Title: AZIN1 (Antizyme inhibitor 1), Homo sapiens [O14977]

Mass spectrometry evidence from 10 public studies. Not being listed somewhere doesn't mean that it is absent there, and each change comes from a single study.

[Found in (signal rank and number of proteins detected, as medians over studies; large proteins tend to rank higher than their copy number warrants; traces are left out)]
HFFF-TERT fibroblasts (Homo sapiens with human cytomegalovirus)  rank 2100 of 5800 (1 study)
HCT116 cells  rank 4300 of 8300 (1 study)

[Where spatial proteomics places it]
cytosol, including cytoskeleton (UniProt gives nucleus)  NCI-H322 cells

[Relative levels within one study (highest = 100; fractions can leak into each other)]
HCC1143 cells 100, HCC38 cells 97, HCC1419 cells 97, BT-20 cells 78, down to MCF7 cells 47

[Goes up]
human A549 lung adenocarcinoma cells; bleomycin (60 ug/mL, 72 h) vs DMSO control: 1.6-fold (n=5)
human HT-1080 fibrosarcoma cells; elesclomol with CuCl2 vs vehicle (DMSO): 3-fold (n=3)
human Huh7 hepatoma cells; 10 mM FAC with copper vs 10 mM FAC alone: 2.6-fold (n=4)
human IMR90 lung fibroblasts; 8 uM Bortezomib (4 h) vs untreated, proliferative cells: 3.8-fold (n=4)
human IMR90 lung fibroblasts; 8 uM Bortezomib (4 h) vs untreated, senescent cells: quantified only in Senescent + Bortezomib (n=4)

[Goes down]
proliferative early-passage human IMR90 lung fibroblasts; serum starvation (0.01% FBS, 1 day) vs complete medium: quantified only in untreated (n=3)
H9 human embryonic stem cells differentiating into induced neurons by NGN2 induction; day 2 vs day 0 of neuronal differentiation: 1.4-fold (n=2)
H9 human embryonic stem cells differentiating into induced neurons by NGN2 induction; day 4 vs day 0 of neuronal differentiation: 1.6-fold (n=2)
H9 human embryonic stem cells differentiating into induced neurons by NGN2 induction; day 6 vs day 0 of neuronal differentiation: 1.5-fold (n=2)

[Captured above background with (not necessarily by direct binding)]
anti-GFP pull-downs from human cultured cells; SNCA(DM)-EGFP-NES pull-down vs EGFP-NES alone: quantified only in SNCA-NES (n=3)
anti-GFP pull-downs from human cultured cells; SNCA(DM)-EGFP-NLS pull-down vs EGFP-NLS alone: quantified only in SNCA-NLS (n=3)